**Rattus norvegicus Mttp Microsomal triglyceride transfer protein large subunit**

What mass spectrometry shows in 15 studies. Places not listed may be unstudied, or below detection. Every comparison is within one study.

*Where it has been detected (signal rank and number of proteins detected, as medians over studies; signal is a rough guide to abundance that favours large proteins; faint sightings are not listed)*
  primary hepatocytes; no. 100 of 2200 (1 study)
  liver; no. 140 of 3400 (11 studies, middle half 120 to 260)
  liver microtissues; no. 83 of 880 (1 study)
  heart primordium; no. 2600 of 7200 (1 study)

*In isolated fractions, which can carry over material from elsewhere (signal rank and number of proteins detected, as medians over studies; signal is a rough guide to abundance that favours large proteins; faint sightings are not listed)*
  liver, microsomes; no. 110 of 5400 (1 study)

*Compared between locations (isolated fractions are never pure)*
  Rattus norvegicus | brain vs liver | quantified only in liver (n=3)
  Rattus norvegicus | kidney vs liver | quantified only in liver (n=3)
  Rattus norvegicus | testis vs liver | quantified only in liver (n=3)